sh3bgrl (SH3 domain-binding glutamic acid-rich-like protein) in Danio rerio [Q7T2A8]

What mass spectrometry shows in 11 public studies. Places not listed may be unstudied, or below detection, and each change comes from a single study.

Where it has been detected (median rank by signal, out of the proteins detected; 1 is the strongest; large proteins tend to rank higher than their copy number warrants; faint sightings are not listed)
* PAC2 cells  #260 of 6400 (1 study)
* eye  #820 of 2700 (1 study)
* sperm  #1100 of 4700 (1 study)
* testis  #600 of 1100 (1 study)
* atrium  #1400 of 5300 (1 study)
* embryo  #1300 of 4600 (2 studies, 940 to 1700)
* endothelial cells  #910 of 2000 (1 study)
* heart  #760 of 1200 (1 study)
* larval trunk  #1800 of 5700 (1 study)
* larva  #2000 of 6000 (1 study)
* ventricle  #2000 of 5000 (1 study)

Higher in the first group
* day 28 (late stationary phase) vs day 4 (early exponential phase) — zebrafish PAC2 embryonic cell line cultured cells — 2.9x (n=3)
* day 18 (early stationary phase) vs day 7 (mid-exponential phase) — zebrafish PAC2 embryonic cell line cultured cells — 1.5x (n=3)